Mus musculus CMRF35-like molecule 7 (Cd300lb)

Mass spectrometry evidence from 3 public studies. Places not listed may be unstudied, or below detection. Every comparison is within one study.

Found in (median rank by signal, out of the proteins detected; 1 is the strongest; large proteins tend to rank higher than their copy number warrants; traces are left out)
blood myeloid cells; rank 4000 of 6000 (1 study)
peritoneal macrophages; rank 4700 of 6800 (1 study)

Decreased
LPS (10 ng/ml, 24 h) vs untreated [bone marrow-derived macrophages differentiated in vitro with M-CSF from C57BL/6J mice]: 1.7× (n=4)